# SEPTIN11, Septin 11 in Felis catus [A0ABI8A0Q8]

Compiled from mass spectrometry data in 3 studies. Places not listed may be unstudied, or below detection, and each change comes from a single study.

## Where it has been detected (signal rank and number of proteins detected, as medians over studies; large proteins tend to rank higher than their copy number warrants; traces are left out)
  renal medulla — rank 440 of 2400 (1 study)
  brain — rank 390 of 1300 (1 study)
  renal cortex — rank 850 of 2600 (1 study)
  oocytes — rank 2100 of 3200 (1 study)